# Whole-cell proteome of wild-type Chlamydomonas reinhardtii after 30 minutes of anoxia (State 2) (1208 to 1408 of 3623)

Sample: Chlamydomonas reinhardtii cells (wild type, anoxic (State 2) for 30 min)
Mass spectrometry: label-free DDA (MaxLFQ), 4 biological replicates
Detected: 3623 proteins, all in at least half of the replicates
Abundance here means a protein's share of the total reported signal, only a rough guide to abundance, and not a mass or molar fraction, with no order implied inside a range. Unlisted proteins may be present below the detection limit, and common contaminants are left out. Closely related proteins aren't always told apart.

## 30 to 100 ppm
possible oxidoreductase (CHLRE_01g000350v5)
__unknown protein__ (CHLRE_01g014000v5)
__unknown protein__ aka Cre01.g014050_4532.3 (CHLRE_01g014050v5)
PRPS21 Chloroplast ribosomal protein S21 aka Cre01.g017300_4532.1 (CHLRE_01g017300v5)
__unknown protein__ aka Cre01.g019600_4532.1 (CHLRE_01g019600v5)
__unknown protein__ aka Cre01.g020950_4532.1 (CHLRE_01g020950v5)
__unknown protein__ aka Cre01.g024350_4532.1 (CHLRE_01g024350v5)
__unknown protein__ aka Cre01.g031750_4532.1 (CHLRE_01g031750v5)
CGL31 Conserved in the Green Lineage aka RAF2 aka Cre01.g049000_4532.1 (CHLRE_01g049000v5)
__unknown protein__ (CHLRE_01g056331v5)
THD1 Threonine deaminase aka Cre02.g073200_4532.1 (CHLRE_02g073200v5)
__unknown protein__ aka Cre02.g079400_4532.1 (CHLRE_02g079400v5)
PRX4 Peroxiredoxin, type II aka Cre02.g080900_4532.1 (CHLRE_02g080900v5)
CGLD1 Conserved in the Green Lineage and Diatoms (CHLRE_02g084350v5)
IPP1 Inositol-phosphate phosphatase aka Cre02.g085900_4532.1 (CHLRE_02g085900v5)
COPD1 Delta subunit of COP-I complex aka Cre02.g089100_4532.2 (CHLRE_02g089100v5)
HRP5 Hydroxyproline-rich glycoprotein aka Cre02.g089450_4532.1 (CHLRE_02g089450v5)
CLPB3 ClpB chaperone, Hsp100 family (CHLRE_02g090850v5)
FBA2 Fructose-1,6-bisphosphate aldolase aka Cre02.g093450_4532.1 (CHLRE_02g093450v5)
FKB16-8 Peptidyl-prolyl cis-trans isomerase, FKBP-type (CHLRE_02g095122v5)
RPN6 26S proteasome regulatory subunit aka Cre02.g097650_4532.1 (CHLRE_02g097650v5)
Pyridoxamine 5'-phosphate oxidase-like protein aka Cre02.g098250_4532.1 (CHLRE_02g098250v5)
FAP328 Flagellar Associated Protein 328 aka Cre02.g102050_4532.1 (CHLRE_02g102050v5)
__unknown protein__ aka LPA2 aka Cre02.g105650_4532.1 (CHLRE_02g105650v5)
FAP280 Flagellar Associated Protein 280, transcriptional coactivator-like aka Cre02.g108450_4532.1 (CHLRE_02g108450v5)
__unknown protein__ (CHLRE_02g113550v5)
HXK1 Hexokinase (CHLRE_02g117500v5)
CEP6 Cysteine endopeptidase (CHLRE_02g119900v5)
CPL23 Conserved in the Plant Lineage aka Cre02.g141100_4532.1 (CHLRE_02g141100v5)
__unknown protein__ aka CYP97A5 aka Cre02.g142266_4532.1 (CHLRE_02g142266v5)
__unknown protein__ aka Cre03.g145967_4532.1 (CHLRE_03g145967v5)
CGL43 Putative RNA binding protein with S1 domain aka SRRP1 aka Cre03.g148950_4532.1 (CHLRE_03g148950v5)
CAM8 Calmodulin-like protein aka Cre03.g150300_4532.1 (CHLRE_03g150300v5)
__unknown protein__ aka Cre03.g170450_4532.1 aka Cre03.g170450_4532.2 (CHLRE_03g170450v5)
PEPC2 Phosphoenolpyruvate carboxylase aka Cre03.g171950_4532.1 (CHLRE_03g171950v5)
OASTL3 O-acetylserine (Thiol)-lyase/cysteine synthase aka Cre03.g172850_4532.1 (CHLRE_03g172850v5)
__unknown protein__ aka Cre03.g177053_4532.1 (CHLRE_03g177053v5)
__unknown protein__ aka Cre03.g181200_4532.1 (CHLRE_03g181200v5)
SSS2 soluble starch synthase II aka Cre03.g185250_4532.1 (CHLRE_03g185250v5)
PHC69 Pherophorin-chlamydomonas homolog 69 aka Cre03.g192250_4532.1 (CHLRE_03g192250v5)
NUOB4 NADH:ubiquinone oxidoreductase 13 kDa subunit aka Cre03.g204650_4532.1 (CHLRE_03g204650v5)
ISA3 Isoamylase, starch debranching enzyme (CHLRE_03g207713v5)
__unknown protein__ (CHLRE_03g207825v5)
PNP1 Chloroplast polyribonucleotide phosphorylase (CHLRE_04g214501v5)
SSS1B Soluble starch synthase IB (CHLRE_04g215150v5)
RPT6 26S proteasome regulatory subunit aka Cre04.g216600_4532.1 (CHLRE_04g216600v5)
NAR1.3 Formate/nitrite transporter (CHLRE_04g217915v5)
__unknown protein__ (CHLRE_04g217934v5)
INFA Chloroplast translation initiation factor, IF-1 aka TIF1 aka Cre04.g218700_4532.1 (CHLRE_04g218700v5)
SRP43 43 kDa subunit of chloroplast signal recognition particle aka Cre04.g231026_4532.1 (CHLRE_04g231026v5)
NDA3 Mitochondrial NADH dehydrogenase aka Cre05.g232200_4532.1 aka Cre05.g232200_4532.2 (CHLRE_05g232200v5)
CNK4 NimA-related protein kinase aka Cre05.g232750_4532.2 (CHLRE_05g232750v5)
__unknown protein__ (CHLRE_05g246900v5)
CEP2 Cysteine endopeptidase aka Cre05.g247851_4532.1 (CHLRE_05g247851v5)
Sodium:bile acid symporter aka Cre06.g250450_4532.1 aka Cre06.g250450_4532.2 (CHLRE_06g250450v5)
CRB1 C1, subunit of the circadian RNA-binding protein CHLAMY1 (CHLRE_06g250800v5)
__unknown protein__ (CHLRE_06g259450v5)
__unknown protein__ aka Cre06.g261700_4532.1 (CHLRE_06g261700v5)
AEP1 Aldose-1-epimerase (CHLRE_06g262050v5)
Histone H2A (CHLRE_06g264750v5)
NUO21 NADH:ubiquinone oxidoreductase 13 kDa subunit aka Cre06.g267200_4532.1 (CHLRE_06g267200v5)
RPN3 26S proteasome regulatory subunit aka Cre06.g275650_4532.1 (CHLRE_06g275650v5)
TOM5 Translocase of mitochondrial outer membrane aka Cre06.g276001_4532.1 (CHLRE_06g276001v5)
__unknown protein__ (CHLRE_06g278087v5)
__unknown protein__ aka Cre06.g278125_4532.1 aka Cre06.g278125_4532.2 (CHLRE_06g278125v5)
PHC3 Pherophorin-chlamydomonas homolog 3 aka Cre06.g278162_4532.1 aka Cre06.g278162_4532.2 (CHLRE_06g278162v5)
__unknown protein__ aka Cre06.g278211_4532.1 (CHLRE_06g278211v5)
RPN8 26S proteasome regulatory subunit aka Cre06.g278256_4532.1 (CHLRE_06g278256v5)
__unknown protein__ aka Cre06.g278800_4532.1 (CHLRE_06g278800v5)
__unknown protein__ (CHLRE_06g281150v5)
STA3 Soluble starch synthase III aka SSS3A aka Cre06.g282000_4532.1 aka Cre06.g282000_4532.3 aka Cre06.g282000_4532.4 (CHLRE_06g282000v5)
MPC1 Mitochondrial substrate carrier protein (CHLRE_06g286250v5)
SYK1 putative tRNA synthetase class II (D, K and N) family protein aka TSK2 aka Cre06.g296250_4532.1 (CHLRE_06g296250v5)
POA6 20S proteasome alpha subunit F (CHLRE_06g304300v5)
HEL31 DEAD/DEAH box helicase aka Cre06.g306850_4532.1 (CHLRE_06g306850v5)
Nucleosome assembly protein aka Cre06.g307600_4532.1 (CHLRE_06g307600v5)
TEF18 Glutathione S-transferase-related protein aka Cre07.g319100_4532.1 (CHLRE_07g319100v5)
GWD1 R1 Protein, alpha-glucan water dikinase aka Cre07.g319300_4532.1 (CHLRE_07g319300v5)
GWD2 alpha-glucan water dikinase aka Cre07.g332300_4532.1 (CHLRE_07g332300v5)
KAS2 3-ketoacyl-ACP-synthase aka Cre07.g335300_4532.1 (CHLRE_07g335300v5)
__unknown protein__ aka Cre07.g335700_4532.1 (CHLRE_07g335700v5)
PKHD1 Similar to Fibrocystin aka Cre07.g340450_4532.1 aka Cre07.g340450_4532.4 (CHLRE_07g340450v5)
__unknown protein__ aka Cre07.g352650_4532.1 (CHLRE_07g352650v5)
FAP154 PAS Sensory Domain Flagellar Associated Protein 154 (CHLRE_08g362100v5)
PGL2 6-phosphogluconolactonase aka Cre08.g370650_4532.1 (CHLRE_08g370650v5)
COPZ1 Zeta subunit of COP-I complex aka Cre08.g371450_4532.2 (CHLRE_08g371450v5)
CGLD6 conserved protein aka BAF3 aka Cre08.g372000_4532.1 (CHLRE_08g372000v5)
Inositol-phosphate phosphatase aka Cre08.g376100_4532.1 (CHLRE_08g376100v5)
__unknown protein__ aka CTAP7 aka Cre08.g378750_4532.1 (CHLRE_08g378750v5)
RPPK1 Ribose-phosphate pyrophosphokinase (CHLRE_08g378850v5)
SHKD1 Putative dehydroquinate dehydratase/shikimate:NADP oxidoreductase (CHLRE_08g380201v5)
CP12 Small protein associating with GAPDH and PRK (CHLRE_08g380250v5)
__unknown protein__ aka CDPK13 aka Cre08.g382800_4532.1 aka Cre08.g382800_4532.2 (CHLRE_08g382800v5)
OPR36 OctotricoPeptide Repeat Protein aka Cre09.g386200_4532.1 (CHLRE_09g386200v5)
__unknown protein__ aka Cre09.g387393_4532.1 (CHLRE_09g387393v5)
MAGOH Mago nashi component of the Exon Junction Complex aka MAGOH1 aka Cre09.g392692_4532.1 (CHLRE_09g392692v5)
HCP3 Hybrid-cluster protein aka Cre09.g393506_4532.1 (CHLRE_09g393506v5)
__unknown protein__ aka Cre09.g402100_4532.2 (CHLRE_09g402100v5)
__unknown protein__ aka Cre09.g402450_4532.1 (CHLRE_09g402450v5)
CGL21 Conserved in the Green Lineage aka Cre09.g402950_4532.1 (CHLRE_09g402950v5)
UROS1 Uroporphyrinogen-III synthase (CHLRE_09g409100v5)
__unknown protein__ aka RPP25 aka Cre09.g409500_4532.1 (CHLRE_09g409500v5)
VPS26 Subunit of Retromer complex aka Cre09.g414200_4532.1 (CHLRE_09g414200v5)
__unknown protein__ (CHLRE_10g421300v5)
NUP107 Nucleoporin 107 (CHLRE_10g425700v5)
__unknown protein__ aka Cre10.g425950_4532.1 (CHLRE_10g425950v5)
TSG2 Glycyl-tRNA synthetase aka Cre10.g433000_4532.1 (CHLRE_10g433000v5)
SurE-like phosphatase/nucleotidase aka Cre10.g436500_4532.1 (CHLRE_10g436500v5)
CGL63 Conserved in the Green Lineage aka Cre10.g444800_4532.1 (CHLRE_10g444800v5)
__unknown protein__ (CHLRE_10g450879v5)
SRR31 Scavenger receptor cysteine rich (SRCR) protein (CHLRE_10g458800v5)
NGB1 Nucleolar GTP-binding protein aka Cre10.g459500_4532.1 (CHLRE_10g459500v5)
__unknown protein__ aka Cre10.g461250_4532.1 (CHLRE_10g461250v5)
__unknown protein__ aka Cre11.g467612_4532.1 (CHLRE_11g467612v5)
__unknown protein__ (CHLRE_11g467725v5)
ZNJ1 DnaJ-like Zinc-finger protein aka Cre11.g475850_4532.1 (CHLRE_11g475850v5)
__unknown protein__ aka RANGAP1 aka Cre11.g479250_4532.1 (CHLRE_11g479250v5)
Conserved Ser/Thr Protein Kinase aka SNRK2F aka Cre11.g481000_4532.1 (CHLRE_11g481000v5)
__unknown protein__ aka Cre12.g487700_4532.2 aka Cre12.g487700_4532.4 (CHLRE_12g487700v5)
AP2A1 Alpha2-Adaptin aka Cre12.g488850_4532.1 (CHLRE_12g488850v5)
TRX17 Thioredoxin aka Cre12.g496700_4532.1 (CHLRE_12g496700v5)
__unknown protein__ aka Cre12.g498950_4532.1 (CHLRE_12g498950v5)
SNF2-related DNA/RNA helicase aka Cre12.g508150_4532.1 (CHLRE_12g508150v5)
GSK3 Glycogen Synthase Kinase 3 aka Cre12.g511850_4532.6 aka Cre12.g511850_4532.4 aka Cre12.g511850_4532.5 aka Cre12.g511850_4532.2 (CHLRE_12g511850v5)
__unknown protein__ aka Cre12.g527550_4532.1 (CHLRE_12g527550v5)
PUF1 Puf protein aka Cre12.g528950_4532.1 (CHLRE_12g528950v5)
__unknown protein__ aka Cre12.g533100_4532.1 (CHLRE_12g533100v5)
__unknown protein__ (CHLRE_12g533750v5)
CGL52 Conserved in the Green Lineage aka Cre12.g536800_4532.1 (CHLRE_12g536800v5)
MIP1 Aquaporin aka Cre12.g549300_4532.1 aka Cre12.g549300_4532.2 (CHLRE_12g549300v5)
__unknown protein__ aka Cre12.g549350_4532.1 (CHLRE_12g549350v5)
__unknown protein__ aka Cre12.g551900_4532.1 (CHLRE_12g551900v5)
__unknown protein__ (CHLRE_12g554100v5)
Septin-like protein aka Cre12.g556250_4532.1 (CHLRE_12g556250v5)
GAPN1 Glyceraldehyde 3-phosphate dehydrogenase, nonphosphorylating aka Cre12.g556600_4532.1 (CHLRE_12g556600v5)
SMP2 Small nuclear ribonucleoprotein SmG aka Cre13.g566050_4532.1 (CHLRE_13g566050v5)
SNE16 NAD dependent epimerase/dehydratase aka Cre13.g569350_4532.1 (CHLRE_13g569350v5)
Regulator of ribonuclease activity (CHLRE_13g578150v5)
CPLD10 HCF173 homolog aka Cre13.g578650_4532.1 aka Cre13.g578650_4532.2 (CHLRE_13g578650v5)
TBA1 Translation factor for chloroplast psbA mRNA aka Cre13.g578750_4532.1 (CHLRE_13g578750v5)
RPN7 26S proteasome regulatory subunit aka Cre13.g581450_4532.1 (CHLRE_13g581450v5)
__unknown protein__ aka Cre13.g584850_4532.1 (CHLRE_13g584850v5)
GSN1 Glutamate synthase, NADH-dependent (CHLRE_13g592200v5)
COPE1 Epsilon subunit of COP-I complex aka Cre13.g592450_4532.1 (CHLRE_13g592450v5)
__unknown protein__ aka Cre13.g602650_4532.1 aka Cre13.g602650_4532.3 aka Cre13.g602650_4532.2 (CHLRE_13g602650v5)
__unknown protein__ aka Cre13.g603500_4532.3 (CHLRE_13g603500v5)
__unknown protein__ aka Cre14.g611150_4532.1 (CHLRE_14g611150v5)
ASB1 Anthranilate synthase, beta subunit aka Cre14.g620300_4532.1 (CHLRE_14g620300v5)
USP Wide substrate-specificity UDP-sugar pyrophosphorylase aka USP2 aka Cre14.g621751_4532.1 (CHLRE_14g621751v5)
__unknown protein__ aka Cre14.g624201_4532.1 (CHLRE_14g624201v5)
RPT1 26S proteasome regulatory subunit aka Cre14.g625400_4532.1 (CHLRE_14g625400v5)
TIC22 22 kDa translocon at the inner membrane of chloroplasts (CHLRE_14g625750v5)
__unknown protein__ (CHLRE_15g641000v5)
__unknown protein__ (CHLRE_16g655150v5)
RBCMT1 ribulose-1,5 bisphosphate carboxylase oxygenase large subunit N-methyltransferase, putative aka Cre16.g661350_4532.1 (CHLRE_16g661350v5)
LCI11C Low-CO2-inducible membrane protein aka BST1 aka Cre16.g662600_4532.1 (CHLRE_16g662600v5)
FAP295 Flagellar Associated Protein 295 aka Cre16.g663200_4532.7 aka Cre16.g663200_4532.2 aka Cre16.g663200_4532.3 (CHLRE_16g663200v5)
RPN10 26S proteasome regulatory subunit aka Cre16.g663500_4532.1 (CHLRE_16g663500v5)
SMP9 Small nuclear ribonucleoprotein SmD1 aka Cre16.g665400_4532.1 (CHLRE_16g665400v5)
__unknown protein__ aka Cre16.g668600_4532.1 (CHLRE_16g668600v5)
Nuclear pre-mRNA splicing factor and U1 snRNP Component (CHLRE_16g670300v5)
High mobility group protein aka Cre16.g672300_4532.1 (CHLRE_16g672300v5)
CPL22 Conserved in the Plant Lineage aka Cre16.g678000_4532.1 aka Cre16.g678000_4532.2 (CHLRE_16g678000v5)
__unknown protein__ aka POB10 aka Cre16.g687182_4532.1 (CHLRE_16g687182v5)
__unknown protein__ aka Cre16.g695100_4532.1 (CHLRE_16g695100v5)
__unknown protein__ aka POB16 aka Cre17.g696850_4532.1 (CHLRE_17g696850v5)
__unknown protein__ aka Cre17.g707900_4532.1 (CHLRE_17g707900v5)
ACK2 Acetate kinase aka Cre17.g709850_4532.1 (CHLRE_17g709850v5)
MDAR1 monodehydroascorbate reductase aka Cre17.g712100_4532.1 aka Cre17.g712100_4532.2 (CHLRE_17g712100v5)
HTB33 Histone H2B aka Cre17.g714550_4532.1 (CHLRE_17g714550v5)
3-oxo-5-alpha-steroid 4-dehydrogenase family protein aka Cre17.g720950_4532.1 (CHLRE_17g720950v5)
NSS4 Sodium:solute symporter (CHLRE_17g721450v5)
CPE1 chloroplast processing enzyme aka Cre17.g723250_4532.1 (CHLRE_17g723250v5)
GLC2B Glucosidase IIb aka Cre17.g725350_4532.1 (CHLRE_17g725350v5)
HEL65 DEAD box ATP-dependent RNA helicase aka Cre17.g727700_4532.1 (CHLRE_17g727700v5)
__unknown protein__ (CHLRE_17g728100v5)
__unknown protein__ aka Cre17.g742200_4532.1 (CHLRE_17g742200v5)
__unknown protein__ aka Cre17.g745697_4532.1 (CHLRE_17g745697v5)
ATP-dependent Clp protease ATP-binding subunit CLPT4, chloroplastic (CLPT4)
Methionine sulphoxide reductase. Possibly a selenoprotein (Cre01.g042050.t1.2)
__unknown protein__ aka TRXF1 aka Cre01.g066552_4532.1 (Cre01.g066552.t1.1)
CPC1 Protein associated with central pair microtubule complex aka Cre03.g183200_4532.1 (Cre03.g183200.t1.2)
COX3 Mitochondrial cytochrome c oxidase subunit III aka Cre04.g221700_4532.1 aka Cre04.g221700_4532.2 (Cre04.g221700.t1.2)
TLA1 Chlorophyll antenna size regulatory protein aka Cre05.g240550_4532.1 (Cre05.g240550.t1.2)
EIF5B2 Eukaryotic translation initiation factor 5 aka Cre06.g251600_4532.1 (Cre06.g251600.t1.2)
FDX3 Apoferredoxin aka Cre06.g306350_4532.1 (Cre06.g306350.t1.2)
RDP3 Putative rhodanese domain phosphatase aka Cre07.g352550_4532.1 (Cre07.g352550.t1.2)
EZY14 UMAMIT (Usually Multiple Acids Move In and Out Transporters) type transporter aka Cre08.g382350_4532.2 (Cre08.g382350.t1.2)
__unknown protein__ (Cre09.g800985_4532.1)
Putative metallochaperone (Cre09.g801069_4532.1)
LPA1 Photosystem-II repair protein aka Cre10.g430150_4532.1 (Cre10.g430150.t1.2)
FEA1 Fe-assimilation protein aka Cre12.g546550_4532.1 (Cre12.g546550.t1.1)
EIF6 Eukaryotic translation initiation factor 6 aka Cre13.g585150_4532.1 (Cre13.g585150.t1.2)
CPLD55 Conserved in the Plant Lineage and Diatoms aka MGD1 aka Cre13.g585301_4532.1 (Cre13.g585301.t1.1)
__unknown protein__ (Cre14.g801644_4532.1)
pafI photosystem I assembly factor I (CreCp.g802301_4532.1)
psbL photosystem II reaction center subunit XII (CreCp.g802308_4532.1)
Kinesin-like protein FLA10 (FLA10)
Phosphoenolpyruvate carboxylase 1 (Ppc1)
SF-assemblin (Q39618)
Microtubule nucleation factor SSNA1 (SSNA1)